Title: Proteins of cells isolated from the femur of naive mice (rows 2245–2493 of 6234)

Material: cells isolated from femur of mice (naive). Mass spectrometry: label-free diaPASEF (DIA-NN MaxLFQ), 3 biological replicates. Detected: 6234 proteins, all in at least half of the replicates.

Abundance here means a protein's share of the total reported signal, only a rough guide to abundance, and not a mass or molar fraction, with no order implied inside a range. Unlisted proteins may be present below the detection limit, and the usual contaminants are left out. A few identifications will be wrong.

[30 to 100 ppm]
* Acot9
* Acp4
* Acsl5
* Adsl
* Agps
* Alas2
* Alox5
* Ankfy1
* Ap3s1
* Apoc1
* Apoo
* Arid3a
* Arid4a
* Arr3
* Asb6
* Asph
* Atad2b
* Atg7
* Atl3
* Atp5mg
* Atp6v1h
* AW551984
* B4galt1
* B4galt5
* Bloc1s2
* Brk1
* Bsdc1
* Card9
* Ccdc82
* Ccndbp1
* Ccny
* Cd93
* Cdh2
* Cdk2
* Cep170b
* Cetn2
* Chchd2
* Chmp1a
* Chmp2a
* Clpx
* Cluh
* Cnot1
* Coq9
* Cox6a1
* Cpsf3
* Cpt2
* Crispld2
* Cryl1
* Cstf2/Cstf2t
* Ctbs
* Ctcf
* Ctnnbl1
* Cyfip2
* Ddx19a
* Ddx23
* Ddx3y/Ddx3x
* Dhx16
* Dido1
* Dmxl1
* Dnah12
* Dnajc3
* Dnajc7
* Dnm1
* Dpf2
* Dpm1
* Dpysl3
* Efcc1
* Efl1
* Eif2ak1
* Eif2ak4
* Eif4a2
* Eif5b
* Eloa
* Emc4
* Epn1
* Etv6
* F10
* F5
* FAM120A
* Fam91a1
* Far1
* Fbxo41
* Fcho2
* Fis1
* Fkbp11
* Fkbp15
* Fmo5
* Fmod
* Fmr1
* Gak
* Gatad2a
* Gatad2b
* Gbe1
* Gcc1
* Gfm1
* Gins4
* Gm21876
* Golim4
* Gps1
* Gtf2f1
* Gys1
* Hgf
* Hnrnph2
* Hook3
* Hpx
* Hsd17b11
* Ifi35
* Igfbp4
* Igkv6-17
* Ilf2
* Ilkap
* Incenp
* Inpp1
* Ipo9
* Isoc1
* Isy1
* Kif22
* Kif4
* Lamtor1
* Lnpk
* Loxhd1
* Lpcat2
* Lrp1
* Lrrc7
* Lyn
* Map3k5
* Marf1
* Mark2
* Max
* Mecr
* Mgam
* Mpeg1
* Mpig6b
* Mre11
* Mrps6
* Mtap
* Mtm1
* Myo1h
* Nat2
* Ncam1
* Ncaph
* Ndufa6
* Ndufs5
* Nedd4l
* Nmt1
* Nomo1
* Npc1
* Nqo2
* Nrf1
* Nsd1
* Ociad1
* Ogfr
* Orc5
* Osbpl8
* Otc
* Paip1
* Pccb
* Pcf11
* Pdzd8
* Pi4ka
* Plaa
* Plod3
* Pnkd
* Pola2
* Pold1
* Poldip3
* Pon2
* Ppp1cc
* Ppp1r10
* Ppp2r2a
* Ppp6r2
* Prkar2b
* Prkce
* Prp4k
* Psmd4
* Psph
* Ptpre
* Pts
* Purb
* Pxn
* Rab8a
* Rab8b
* Rabif
* Raver1
* Rbm15
* Reep5
* Relb
* Ric8b
* Rida
* Rnf126
* Rnf168
* Rnf40
* Rps6ka1
* Rrm2
* Rsl1d1
* Ryr2
* Safb2
* Samd9l
* Sec11c
* Sell
* Serpinb6
* Serpind1
* Shmt1
* Sin3a
* Slc16a1
* Slc16a3
* Slirp
* Sltm
* Smc1b
* Smc5
* Snx27
* Snx6
* Spag7
* Spata31d1d
* Spcs3
* Spr
* Stk3/Stk4
* Stx11
* Supt16h
* Svil
* Syn1
* Taf15
* Tap2
* Tbc1d13
* Thop1
* Thumpd1
* Timm10
* Tmed4
* Tmod1
* Tmx1
* Tnks
* Tsr2
* Tssc4
* Tst
* Twf1
* Txndc9
* Ube2b
* Ube2z
* Ubr2
* Uchl1
* Ugdh
* Utrn
* Vma21
* Vps41
* Vwa5a
* Wbp2
* Wdr18
* Zcchc8
* Zw10